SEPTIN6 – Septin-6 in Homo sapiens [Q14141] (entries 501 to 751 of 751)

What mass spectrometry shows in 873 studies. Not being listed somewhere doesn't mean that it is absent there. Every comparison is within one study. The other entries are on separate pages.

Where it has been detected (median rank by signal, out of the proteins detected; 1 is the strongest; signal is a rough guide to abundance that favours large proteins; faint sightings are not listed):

* TT cells: #4900 of 8100 (1 study)
* A549-hACE2 cells: #4500 of 6700 (1 study)
* colon organoids: #4800 of 7500 (1 study)
* colon goblet cells: #4600 of 6800 (1 study)
* TIG-3 cells: #4500 of 6700 (1 study)
* BJ-5ta cells: #4500 of 6400 (1 study)
* pancreatic islets: #4700 of 6900 (1 study)
* WM239A cells: #4700 of 7100 (1 study)
* SW1990 cells: #4700 of 7000 (1 study)
* A431 cells: #5000 of 7900 (1 study)
* GSC456 glioblastoma stem cells: #4700 of 7000 (1 study)
* patient-derived tumoroids: #4600 of 6600 (1 study)
* SNU-C5 cells: #5100 of 8000 (1 study)
* fibroblasts (Homo sapiens with Murine respirovirus): #5000 of 7300 (1 study)
* SNU-C5 cells (Homo sapiens with Escherichia coli): #5600 of 9100 (1 study)
* foreskin fibroblasts: #5000 of 7200 (1 study)
* 1321N1 cells: #6400 of 11000 (1 study)

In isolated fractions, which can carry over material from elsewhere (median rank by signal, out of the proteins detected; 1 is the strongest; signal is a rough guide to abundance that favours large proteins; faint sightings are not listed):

* cerebral cortex, sarkosyl-insoluble fraction: #55 of 1800 (1 study)
* HL-60 cells, nucleus: #98 of 1900 (1 study)
* SK-N-BE(2)-C cells, plasma membrane: #310 of 4900 (1 study)
* Jurkat cells, extracellular vesicles: #280 of 3100 (2 studies, 270 to 280)
* KE-37 cells, centrosomes: #310 of 3000 (1 study)
* BLaER1 cells, chromatin: #430 of 4800 (1 study)
* cerebral cortex, synaptosomes: #180 of 840 (1 study)
* middle frontal gyrus, membranes: #260 of 1700 (1 study)
* apoptotic bodies, extracellular vesicles: #300 of 2200 (1 study)
* hemodialysis filter membrane eluate, eluate: #220 of 1000 (1 study)
* neutrophils, cytosol: #270 of 1500 (1 study)
* Ewing sarcoma xenograft tumors, plasma membrane (Homo sapiens with Mus musculus): #300 of 1800 (1 study)
* NB-EBC1 cells, plasma membrane: #520 of 5000 (1 study)
* SH-SY5Y cells, mitochondria: #410 of 3000 (1 study)
* primary NK cells, extracellular vesicles: #320 of 1700 (1 study)
* NBL-S cells, plasma membrane: #560 of 4800 (1 study)
* blood plasma, depleted of abundant proteins: #380 of 2200 (3 studies, 340 to 770)
* prefrontal cortex, extracellular vesicles: #240 of 820 (1 study)
* platelets, extracellular vesicles: #230 of 810 (1 study)
* CD4+ T cells, extracellular vesicles: #260 of 1000 (1 study)
* MDS-L cells, nucleus: #420 of 2400 (1 study)
* KBM-7 cells, chromatin: #540 of 3200 (1 study)
* NCCIT cells, membranes: #570 of 3400 (1 study)
* iPSC-derived motor neurons, synaptosomes: #560 of 3300 (1 study)
* NLF cells, plasma membrane: #640 of 4300 (1 study)
* neuroblastoma xenograft, plasma membrane: #650 of 4400 (1 study)
* SU-DHL-5 cells, chromatin: #570 of 3400 (1 study)
* HEK293T cells, microsomes: #810 of 6400 (1 study)
* KG-1a cells, SMA-resistant membranes: #530 of 2700 (1 study)
* MDA-MB-231 cells, mitochondria: #480 of 2100 (1 study)
* HEK293T cells, lysosomes: #560 of 2700 (1 study)
* Kelly cells, plasma membrane: #620 of 3400 (1 study)
* angular gyrus, sarkosyl-insoluble fraction: #690 of 4000 (1 study)
* HAP1 cells, nucleus: #610 of 2400 (1 study)
* NGP cells, plasma membrane: #940 of 5500 (1 study)
* platelets, secretome: #560 of 1900 (1 study)
* iPSC-derived cortical neurons, insoluble fraction: #760 of 3200 (1 study)
* IMR-5 cells, plasma membrane: #960 of 4500 (1 study)
* HEK293 cells, nucleoplasm: #950 of 4000 (1 study)
* K562 cells, lysosomal insoluble fraction: #900 of 3600 (1 study)
* SH-SY5Y cells, plasma membrane: #1000 of 4600 (1 study)
* MOLM-14 cells, extracellular vesicles: #810 of 2800 (1 study)
* K562 cells, lysosomes: #960 of 3700 (1 study)
* angular gyrus, Sarkosyl-soluble fraction: #1000 of 4000 (1 study)
* cerebral cortex, synaptoneurosomes: #1300 of 5400 (1 study)
* glioblastoma cells, mitochondria-associated membranes: #1800 of 7500 (1 study)

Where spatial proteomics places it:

* plasma membrane (UniProt gives cytoplasm and cytoskeleton): U2OS cells
* actin cytoskeleton: HEK293 cells
* cytosol: SGBS preadipocytes
* chromatin: THP-1 cells

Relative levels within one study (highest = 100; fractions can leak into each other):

* autonomic ganglia cancer cell lines 100, haematopoietic and lymphoid cancer cell lines 81, breast cancer cell lines 29, biliary tract cancer cell lines 26, down to thyroid cancer cells 11
* HCC1187 cells 100, SK-BR-3 cells 97, HCC70 cells 75, BT-549 cells 55, down to MCF7 cells 21
* BT-20 cells 100, MDA-MB-157 cells 85, HCC1419 cells 55, HCC38 cells 42, down to MCF7 cells 14
* MDA-MB-468 cells 100, MDA-MB-453 cells 68, HCC2157 cells 48, MDA-MB-231 cells 38, down to HCC1937 cells 31
* Kupffer cells 100, hepatocytes 8, liver sinusoidal endothelial cells 6, hepatic stellate cells 6
* embryoid bodies 100, induced pluripotent stem cells 60, foreskin fibroblasts 40
* embryoid bodies 100, embryonic stem cells 64, foreskin fibroblasts 38
* TOM-1 cells cell surface 100, REH cells cell surface 95, SUP-B15 cells cell surface 83, RS4;11 cells cell surface 66, down to BEL-1 cells cell surface 40
* ME-1 cells 100, KG-1a cells 100, KG-1 cells 79, RS4;11 cells 69, down to OCI-AML3 cells 14
* SK-MEL-3 cells 100, G-361 cells 89, SK-MEL-1 cells 43, A375 cells 41, down to RPMI-7951 cells 37
* PEER cells 100, TALL-104 cells 93, ALL-SIL cells 88, MOLT-13 cells 87, down to SEM cells 38
* COR-L24 cells 100, KYSE-270 cells 79, TT cells 9, SU.86.86 cells 1
* 2102Ep cells 100, embryonic stem cells 51
* fractions of trophectoderm stem cells: nanovesicles 100, whole 91, extracellular vesicles 46
* Jurkat cells 100, SK-N-AS cells 35, HEK293T cells 16, CAL-33 cells 3
* HEK293T cells 100, U2OS cells 78, RPE1 cells 49, HCT116 cells 38
* SNU-182 cells 100, HLE cells 66, HLF cells 65, PLC/PRF/5 cells 52, down to HuH-1 cells 12
* Jurkat cells 100, NCI-H1975 cells 54, NCI-H2030 cells 42, K562 cells 21, down to BLM cells 3
* PANC-1 cells 100, MIA PaCa-2 cells 59, Panc 10.05 cells 54, HPAC cells 36, down to SW1990 cells 28
* Jurkat cells 100, K562 cells 95, GAMG cells 46, HEK293 cells 29, down to RKO cells 4
* GIN8 cells membranes 100, GIN28 cells membranes 72, astrocytes membranes 31
* gastric tumor tissue immune cells 100, gastric tumor stroma 83, gastric tumor tissue 36
* fractions of neural stem cells: cytosol 100, whole 89, nucleus 40
* MOLM-16 cells 100, NOMO-1 cells 55, K562 cells 44
* fractions of HEK293T cells: whole 100, microsomes 82, SEC61b-positive ER membrane vesicles 48
* fractions of MDA-MB-231 cells: large extracellular vesicles 100, motile vesicles 37, small extracellular vesicles 36, blebbisomes 23

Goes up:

* osteogenic induction for 14 days vs growth medium (day 0), mock control cells, in human ASC/TERT1 adipose-derived mesenchymal stem cells carrying an empty vector: 1.6-fold (n=3)
* activated platelet-rich plasma vs platelet-poor plasma, in blood plasma fractions of elderly patients after depletion of abundant proteins: 4.6-fold (n=32)
* 20 µM E2 vs untreated, in human BT474 breast cancer cells: 1.8-fold (n=4)
* inflamed Crohn's disease vs non-IBD control, in colon mucosa from surgical resections of humans: 2.2-fold (n=8)
* neurons vs neural progenitor cells, in cortical neurons differentiated from human induced pluripotent stem cells vs neural progenitor cells differentiated from human induced pluripotent stem cells: 1.7-fold (n=6)
* cortical organoids (IDMA medium) vs undifferentiated iPSCs, in 10-week cortical organoids differentiated from human induced pluripotent stem cells vs human induced pluripotent stem cells (UCLiOO017-A-1 line): 6.5-fold (n=3)
* cortical organoids (BrainPhys medium) vs undifferentiated iPSCs, in 10-week cortical organoids differentiated from human induced pluripotent stem cells vs human induced pluripotent stem cells (UCLiOO017-A-1 line): 12-fold (n=3)
* 14 days of differentiation (PBS) vs undifferentiated, in human neural stem cells differentiated in culture for 14 days vs human neural stem cells in culture: 3.6-fold (n=3)
* embryoid bodies vs iPSCs, in embryoid bodies differentiated from human hi12 iPSCs vs human hi12 induced pluripotent stem cells: 1.5-fold (n=3)
* embryoid body differentiation vs undifferentiated stem cells, in embryoid bodies differentiated from human HS980 embryonic stem cells vs human HS980 embryonic stem cells: 1.5-fold (n=3)
* doxycycline-induced EWSR1-ERG knockdown vs untreated, in human EW-3 Ewing sarcoma cells with doxycycline-inducible EWSR1-ERG shRNA: 1.6-fold (n=3)
* 5 µM FRB56 vs untreated, in patient-derived GNS166 glioma stem cells cultured as adherent neural stem cell cultures: 1.7-fold (n=4)
* gefitinib-resistant HCC827/GR vs parental HCC827, in human HCC827 lung adenocarcinoma cells: 8.7-fold (n=3)
* MRPS27 knockout vs wild type, in human HEK293 cells: 1.8-fold (n=4)
* HNF4A DNA-binding domain deletion vs wild type, at day 9, in hepatic progenitor cells (day 9 of differentiation) derived from human embryonic stem cells: 1.6-fold (n=4)
* day 7 vs day 0 of differentiation, in human imBMEP-A immortalized bone marrow erythroid progenitor cells: 2.3-fold (n=8)
* serum starvation (0.01% FBS, 1 day) vs complete medium, in proliferative early-passage human IMR90 lung fibroblasts: 1.7-fold (n=3)
* Ngn2-induced neurons (18 days) vs hiPSCs, in human hiPSC-derived Ngn2-induced neurons vs human hiPSCs: 14-fold (n=2)
* differentiation time point 10 vs time point 1, in human iPSC-derived NGN2-induced glutamatergic neurons: 3.7-fold (n=2)
* day 2 vs day 0 of neuronal differentiation, in H9 human embryonic stem cells differentiating into induced neurons by NGN2 induction: 1.3-fold (n=2)
* day 4 vs day 0 of neuronal differentiation, in H9 human embryonic stem cells differentiating into induced neurons by NGN2 induction: 1.5-fold (n=2)
* day 6 vs day 0 of neuronal differentiation, in H9 human embryonic stem cells differentiating into induced neurons by NGN2 induction: 1.9-fold (n=2)
* day 8 vs day 0 of neuronal differentiation, in H9 human embryonic stem cells differentiating into induced neurons by NGN2 induction: 2.1-fold (n=2); this study has 2 more such comparisons
* 9 days of differentiation vs undifferentiated iPSCs, in human iPSC-derived NGN2-induced glial-free excitatory neurons (igNeurons) differentiated from iPSCs: 7-fold (n=3)
* day 15 vs day 9 of differentiation, in human iPSC-derived NGN2-induced glial-free excitatory neurons (igNeurons) differentiated from iPSCs: 1.6-fold (n=3)
* day 40 neurons vs undifferentiated iPSCs, in human iPSC-derived NGN2-induced glial-free excitatory neurons (igNeurons) differentiated from iPSCs: 12-fold (n=3)
* day 7 of neuronal induction vs undifferentiated iPSCs, in human iPSC-derived cells carrying doxycycline-inducible NGN2, cultured feeder-free: 2.4-fold (n=3)
* day 14 of neuronal induction vs undifferentiated iPSCs, in human iPSC-derived cells carrying doxycycline-inducible NGN2, cultured feeder-free: 2.8-fold (n=3)
* iPSC 201B7 vs parental dermal fibroblasts, in human induced pluripotent stem cells 201B7 vs human dermal fibroblasts HDF1388 in culture: 1.9-fold (n=3)
* day 60 vs day 5 of maturation, wild type, in human iPSC-derived cardiomyocytes: 4.6-fold (n=3)
* day 60 vs day 5 of maturation, cTnC D65A mutant, in human iPSC-derived cardiomyocytes: 11-fold (n=3)
* day 17 of differentiation vs day 0, in human induced pluripotent stem cells differentiated into keratinocytes in culture: 3.3-fold (n=5)
* day 7 of neuronal differentiation vs undifferentiated iPSCs, in human KOLF2.1J iPSCs differentiated into neurons in culture: 4.6-fold (n=5)
* day 10 of neuronal differentiation vs undifferentiated iPSCs, in human KOLF2.1J iPSCs differentiated into neurons in culture: 6.7-fold (n=5)
* day 14 of neuronal differentiation vs undifferentiated iPSCs, in human KOLF2.1J iPSCs differentiated into neurons in culture: 7.4-fold (n=5)
* day 21 of neuronal differentiation vs undifferentiated iPSCs, in human KOLF2.1J iPSCs differentiated into neurons in culture: 7.9-fold (n=5)
* day 28 of neuronal differentiation vs undifferentiated iPSCs, in human KOLF2.1J iPSCs differentiated into neurons in culture: 8.4-fold (n=5)
* day 3 vs day 0 of doxycycline-induced NGN3 differentiation, in human NGN3-inducible iPSC-derived neurons (NGN3m line) differentiated in culture: 1.8-fold (n=3)
* day 5 vs day 0 of doxycycline-induced NGN3 differentiation, in human NGN3-inducible iPSC-derived neurons (NGN3m line) differentiated in culture: 3.2-fold (n=3)
* day 5 vs day 3 of doxycycline-induced NGN3 differentiation, in human NGN3-inducible iPSC-derived neurons (NGN3m line) differentiated in culture: 1.7-fold (n=3)
* day 34 vs day 22 of differentiation, in kidney organoids differentiated from human induced pluripotent stem cells: 1.8-fold (n=3)
* lymphocyte-rich hepatocellular carcinoma vs adjacent normal tissue, in formalin-fixed paraffin-embedded liver tissue from patients with hepatocellular carcinoma: 1.7-fold (n=13)
* severe alcohol-related hepatitis vs healthy liver, in RIPA-soluble protein fraction of human liver tissue: 1.6-fold (n=11)
* LNCaP prostate cancer cells vs benign RWPE-1 cells, both in MEM, in human LNCaP prostate cancer cells vs human RWPE-1 benign prostate epithelial cells: 2.1-fold (n=3)
* TGF-β1 (10 days) vs untreated, in human MCF10A cells: 3.6-fold (n=2)
* co-culture with neural progenitor cells vs spheroids alone, in human MCF-7 breast cancer cells FACS-sorted from 3D spheroids: 1.6-fold (n=4)
* radioresistant vs parental (radiosensitive), in human MDA-MB-231 triple-negative breast cancer cells: 5.3-fold (n=3)
* differentiation time point 10 vs time point 1, in human iPSC-derived patterned motor neurons: 7.1-fold (n=2)
* IGF1 supplementation vs none, day 7 of differentiation, in primary human myotubes differentiated in culture from skeletal muscle myoblasts in serum-free medium: 3.3-fold (n=4)
* PC3 prostate cancer cells vs benign RWPE-1 cells, both in MEM, in human PC3 prostate cancer cells vs human RWPE-1 benign prostate epithelial cells: 6.8-fold (n=3)
* STAU1 knockdown vs control, in human RD embryonal rhabdomyosarcoma cells: 2.1-fold (n=3)
* day 8 vs day 0 of neuronal induction, 2D culture, in human ReNcell neural stem cells differentiated into neurons: 1.7-fold (n=2)
* day 18 vs day 0 of neuronal induction, 2D culture, in human ReNcell neural stem cells differentiated into neurons: 1.8-fold (n=2)
* palbociclib 6 days vs 2 days, in human RPE1 cells arrested in G1 with palbociclib: 1.6-fold (n=3)
* palbociclib alone (enlarged) vs palbociclib plus Torin1 for 6 days, in human RPE1 cells arrested in G1 with palbociclib: 1.7-fold (n=3)
* retinoic acid (7 days) vs vehicle, in human SH-SY5Y neuroblastoma cells: 3.1-fold (n=3)
* differentiated vs undifferentiated, wild type, in human SH-SY5Y neuroblastoma cells: 1.6-fold (n=3)
* FT671 vs DMSO, undifferentiated, in human SH-SY5Y neuroblastoma cells: 2.2-fold (n=3)
* retinoic acid in 10% FBS for 6 days vs undifferentiated, in human SH-SY5Y neuroblastoma cells: 1.8-fold (n=3)
* retinoic acid then retinoic acid plus TPA in 10% FBS for 6 days vs undifferentiated, in human SH-SY5Y neuroblastoma cells: 1.8-fold (n=3)
* retinoic acid in 3% FBS for 6 days vs undifferentiated, in human SH-SY5Y neuroblastoma cells: 1.8-fold (n=3)
* retinoic acid then retinoic acid plus TPA in 3% FBS for 6 days vs undifferentiated, in human SH-SY5Y neuroblastoma cells: 2.1-fold (n=3)
* periprosthetic joint infection vs non-infectious arthroplasty failure, in sonicate fluid from arthroplasty components removed at revision surgery from people: 2.6-fold (n=24)
* 8 days vs 0 min of differentiation, in human pluripotent stem cells differentiating into cerebral organoids: 1.3-fold (n=4)
* day 90 vs day 60, in intact dorsal forebrain-enriched telencephalic organoids grown from human H9 embryonic stem cells: 1.3-fold (n=3)
* Sertoli cell only syndrome vs obstructive azoospermia with normal spermatogenesis, in formalin-fixed paraffin-embedded testis biopsies from men with azoospermia: 2.5-fold (n=9)
* TNF plus cycloheximide (24 h) vs before treatment, in culture supernatant of human THP-1 cells: 2.2-fold (n=4)
* etoposide-resistant WERI-ETOR vs parental WERI-RB1, in human WERI-RB1 retinoblastoma cells: 4.2-fold (n=5)

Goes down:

* riboflavin-deficient vs 1 µM riboflavin medium, 144 h, in human A375 melanoma cells: 1.5-fold (n=5)
* BRAF-inhibitor-resistant A375R vs parental A375, both DMSO-treated, in BRAF-inhibitor-resistant human A375R melanoma cells selected with PLX4032 vs human A375 melanoma cells: 1.9-fold (n=4)
* EBV infection (2 days) vs uninfected, in primary B cells isolated from human peripheral blood and cultured: 1.3-fold (n=3)
* EBV infection (4 days) vs uninfected, in primary B cells isolated from human peripheral blood and cultured: 1.8-fold (n=3)
* EBV infection (7 days) vs uninfected, in primary B cells isolated from human peripheral blood and cultured: 1.7-fold (n=3)
* EBV infection (14 days) vs uninfected, in primary B cells isolated from human peripheral blood and cultured: 1.6-fold (n=3)
* EBV infection (28 days) vs uninfected, in primary B cells isolated from human peripheral blood and cultured: 1.7-fold (n=3)
* 96 h after BCR stimulation vs before stimulation, in primary chronic lymphocytic leukemia B cells from peripheral blood of patients, cultured ex vivo: 1.6-fold (n=6)
* rosiglitazone vs solvent control, in adipocytes differentiated in culture from stromal vascular fraction cells of human subcutaneous adipose tissue: 1.6-fold (n=7)
* YRDC knockdown vs control knockdown, both in high threonine medium, in human GSC456 glioblastoma stem cells: 1.3-fold (n=4)
* BRG1 knockout after 8 months vs early time point, in human HCT116 colorectal cancer cells: 1.6-fold (n=2)
* ATP5MG-tFT expression vs no fusion protein, in human HEK293 Flp-In T-REx cells: quantified only in no fusion (n=4)
* ATP5MG-tFT vs ILE-Deg-tFT expression, in human HEK293 Flp-In T-REx cells: quantified only in ILE-Deg-tFT (n=4)
* Orf9b expression vs mock, in TOM70 knockdown cells, in human HEK293 cells grown on glucose medium: quantified only in TOM70 KD mock (n=4)
* NDUFS2 knockout vs wild type, in human HEK293T cells: 1.9-fold (n=3)
* TIMMDC1 knockout vs wild type, in human HEK293T cells: 1.7-fold (n=3)
* cysteine-free medium vs complete medium (24 h), in human HEK293T cells: 1.5-fold (n=4)
* Inflachromene (5 days) vs untreated, in proliferative early-passage human IMR90 lung fibroblasts: 2.2-fold (n=3)
* erdafitinib-resistant vs parental, in human JMSU1 bladder cancer cells: 1.7-fold (n=3)
* chronic BRAF-inhibitor resistant vs parental, both DMSO-treated, in human K029A melanoma cells: 3.1-fold (n=3)
* ATP6V1E1 knockdown vs non-targeting control, in lysosomes isolated by Lyso-IP from human K562 CRISPRi cells (total lysosomal extract): 2.1-fold (n=3)
* imatinib-resistant ImR vs parental K562, both drug-free, in human K562 chronic myeloid leukemia cells and their imatinib-resistant derivative ImR: 2.9-fold (n=4)
* hepatocellular carcinoma vs intrahepatic cholangiocarcinoma on normal liver, in fresh-frozen tumour tissue from patients with liver or bile duct cancers: 2.2-fold (n=6)
* 100 nM crenolanib vs DMSO control, in extracellular vesicles secreted by human MOLM-14 acute myeloid leukemia cells: 1.5-fold (n=3)
* 10 nM crenolanib plus 50 nM HPI-1 vs DMSO control, in extracellular vesicles secreted by human MOLM-14 acute myeloid leukemia cells: 1.4-fold (n=3)
* day 10 vs day 1 of differentiation, without IGF1, in primary human myotubes differentiated in culture from skeletal muscle myoblasts in serum-free medium: quantified only in -IGF1 day 1 (n=4)
* day 120 vs day 40 in hSYN1::dTomato+ neurons, in hSYN1::dTomato-positive cells FACS-sorted from telencephalic organoids grown from human H9 dual reporter stem cells: 1.6-fold (n=3)
* day 59 duct-like organoids vs day 13 pancreatic progenitors, in pancreatic cells differentiated in vitro from human embryonic stem cell line HUES8: 1.6-fold (n=3)
* long-term zinc treatment vs untreated, in human PC-3 prostate cancer cells: 2.1-fold (n=3)
* fragile X syndrome vs control, in neurons differentiated from human pluripotent stem cells: 1.5-fold (n=4)
* 12 h after enzymatic dissociation vs undissociated monolayer, in human induced pluripotent stem cell-derived retinal pigment epithelium monolayers: 1.4-fold (n=3)
* rosiglitazone vs DMSO (8 days), in in vitro differentiated human SGBS adipocytes: 1.5-fold (n=3)
* chronic vs acute stimulation at day 6, in in vitro stimulated primary human T cells: 1.9-fold (n=3)
* chronic vs acute stimulation at day 8, in in vitro stimulated primary human T cells: 2-fold (n=3)
* PMA-differentiated M0 macrophages vs undifferentiated THP-1 monocytes, in PMA-differentiated human THP-1 macrophages vs human THP-1 cells: 1.6-fold (n=3)
* 2% DMSO vs N2B27 medium without DMSO, in human naive pluripotent stem cells differentiated in 2D culture toward trophectoderm: 1.8-fold

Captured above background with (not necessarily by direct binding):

* TCL1A antibody pull-down vs IgG isotype control, in immunoprecipitates from human chronic lymphocytic leukemia cells vs immunoprecipitates from human B-cell lysates: 2.1-fold (n=3)
* 45S rRNA FISH+ labeling vs control, in streptavidin pull-downs of biotinylated proteins from fixed human cultured cells: 2.9-fold (n=3)
* anti-IGF2BP3 pull-down vs control IgG, DMSO vehicle, in anti-IGF2BP3 or control IgG immunoprecipitates from human HCT116 cells: quantified only in IGF2BP3 DMSO (n=3)
* anti-IGF2BP3 pull-down vs control IgG, tunicamycin, in anti-IGF2BP3 or control IgG immunoprecipitates from human HCT116 cells: quantified only in IGF2BP3 tunicamycin (n=3)
* biotinylated papaverine pull-down vs biotinylated linker control pull-down, in streptavidin bead pull-downs from human HEK293 cell lysate: 2.8-fold (n=3, technical repeats)
* with hydroxylamine vs without hydroxylamine, in acyl-biotin exchange pull-downs from human HEK293T cells: 6.4-fold (n=2)
* EGFP-SEPT6 with RID-CA pull-down vs empty vector control, in anti-EGFP pull-downs from human HEK293T cells: 2100-fold (n=3)
* EGFP-SEPT6 with RID-WT pull-down vs empty vector control, in anti-EGFP pull-downs from human HEK293T cells: 1000-fold (n=3)
* EGFP-SEPT6-4KR with RID-WT pull-down vs empty vector control, in anti-EGFP pull-downs from human HEK293T cells: 820-fold (n=3)
* BioID2-LRRK2 pull-down vs BioID2 tag alone, in BioID2 streptavidin pull-downs from human HEK293T cells: 5.9-fold (n=9)
* split TurboID tau repeat domain proximity labeling vs mock transfection, in streptavidin pull-downs of biotinylated proteins from human HEK293T cells: quantified only in split TurboID TauRD (n=6)
* anti-NOP14 pull-down vs isotype IgG control, DMSO-treated cells, in antibody pull-downs from DSSO-crosslinked human Jurkat cells: quantified only in NOP14 Ab, DMSO (n=4)
* BirA-KINDLIN3 vs wild type, both with biotin, in streptavidin pull-downs from human NB4 promyelocytic leukemia cells differentiated with ATRA for 7 days: quantified only in BirA-KINDLIN3 + biotin (n=3)
* BirA-KINDLIN3 vs wild type, both without added biotin, in streptavidin pull-downs from human NB4 promyelocytic leukemia cells differentiated with ATRA for 7 days: 17-fold (n=3)
* surface biotinylation pull-down vs non-biotinylated control, in KMT2A-rearranged B-cell precursor acute lymphoblastic leukemia patient-derived xenograft cells isolated from spleens of NSG mice: quantified only in Biotinylated (n=11)
* TurboID-MAFG proximity labeling vs TurboID-NLS control, in streptavidin pull-downs of biotinylated proteins from human WM164 melanoma cells expressing TurboID: 2.2-fold (n=3)

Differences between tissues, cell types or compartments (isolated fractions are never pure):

* embryonal carcinoma cells vs foreskin fibroblasts, in Homo sapiens: quantified only in EC cells (n=3)
* primary adipocytes vs stromal vascular fraction, in Homo sapiens: 8-fold lower (n=7)
* nucleus vs cytosol, resting cells, in Homo sapiens CD4+ T cells: 5.6-fold lower (n=3)
* membrane/organelle fraction vs cytosol, resting cells, in Homo sapiens CD4+ T cells: 3.9-fold lower (n=3)
* isolated cerebral vessels vs bulk cortical tissue, in cortical brain tissue of healthy adult humans: 3.4-fold lower (n=4)
* DCX-YFP high vs DCX-YFP negative cells, time point 1, in FACS-sorted cells from human cerebral organoids carrying a DCX-YFP reporter: 2.9-fold higher (n=3)
* embryonic stem cells vs foreskin fibroblasts, in Homo sapiens: quantified only in hESCs (n=3)
* foreskin fibroblasts vs HS980 embryonic stem cells, in Homo sapiens: 1.7-fold lower (n=3)
* tumor cell regions vs cancer-associated fibroblast regions, in Homo sapiens: 2.3-fold lower (n=3)
* immortalized HCMEC/D3 cells vs primary HBMVEC, in Homo sapiens: 3.1-fold lower (n=3)
* HepG2 cells vs PH5CH hepatocytes, in Homo sapiens: 1.6-fold lower (n=3)
* HLE cells vs PH5CH hepatocytes, in Homo sapiens: 1.6-fold higher (n=3)
* Huh-7 Lunet hepatoma cells vs HEK293 cells, in Homo sapiens: 1.8-fold lower (n=4)
* HUVECs vs iPSCs, in Homo sapiens: 2.1-fold higher (n=3)
* hiPS cells vs HEK293 cells, both carrying inducible KRAB-dCas9, in Homo sapiens: 2.1-fold higher (n=3)
* neurites vs somata, wild-type ZNF804A, in Homo sapiens iPSC-derived cortical neurons: 2-fold higher (n=5)
* KURAMOCHI vs CAOV3 cells, in Homo sapiens: 9.2-fold lower (n=6)
* monocytes vs CD8+ T cells, in Homo sapiens: 4.2-fold lower (n=4)
* nucleus vs whole cell input, in human neural stem cells: 1.9-fold lower (n=4)
* nucleus vs cytosol, in human neural stem cells: 2.4-fold lower (n=4)
* hSYN1::dTomato+ neurons vs SOX2::EGFP+ progenitors at day 40, in Homo sapiens: 2.4-fold higher (n=3)
* hSYN1::dTomato+ neurons vs SOX2::EGFP+ progenitors at day 60, in Homo sapiens: 1.3-fold higher (n=3)
* hSYN1::dTomato+ neurons vs SOX2::EGFP+ progenitors at day 90, in Homo sapiens: 1.4-fold higher (n=3)
* hSYN1::dTomato+ neurons vs SOX2::EGFP+ progenitors at day 120, in Homo sapiens: 1.5-fold higher (n=3)
* stroma vs tumor epithelium, in Homo sapiens: 2.1-fold higher (n=15)
* fibroblast-like synoviocytes vs mesenchymal stromal cells, in Homo sapiens: 4.7-fold higher (n=5)
* extracellular vesicles vs whole cell lysate, in Homo sapiens trophectoderm stem cells: 1.8-fold lower (n=6)
* white matter vs cortex in control brain, in laser-microdissected formalin-fixed post-mortem human brain tissue: 7.1-fold lower (n=3)

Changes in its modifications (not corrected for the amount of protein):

* S388 phosphorylation (Q14141): activation for 15 min vs unstimulated, in human Jurkat T cells: 2.5-fold higher (n=3)
* S388 phosphorylation (Q14141): activation for 18 h vs unstimulated, in human Jurkat T cells: 1.7-fold higher (n=3)
* S411 phosphorylation (Q14141): vvDD-IL2 vaccinia virus infection vs mock, in human PANC-1 pancreatic carcinoma cells: 1.4-fold higher (n=4)
* S416 phosphorylation (Q14141): 10% serum (10 min) vs untreated, in human HaCaT cells: 5.9-fold lower (n=4)
* T418 phosphorylation (Q14141): CRP-XL (10 µg/ml, 5 min) vs resting, in washed blood platelets from healthy adult volunteers: 1.9-fold higher (n=5)
* T418 phosphorylation (Q14141): activation for 15 min vs unstimulated, in human Jurkat T cells: 2.4-fold lower (n=3)
* T418 phosphorylation (Q14141): activation for 18 h vs unstimulated, in human Jurkat T cells: 1.6-fold lower (n=3)
* T418 phosphorylation (Q14141): 2 µM rosiglitazone vs solvent control, in differentiated human SGBS adipocytes at day 12: 5.5-fold lower (n=4)
* T418 phosphorylation (Q14141): differentiated adipocytes (solvent) vs preadipocytes, in differentiated human SGBS adipocytes at day 12 vs human SGBS preadipocytes: 2.7-fold higher (n=4)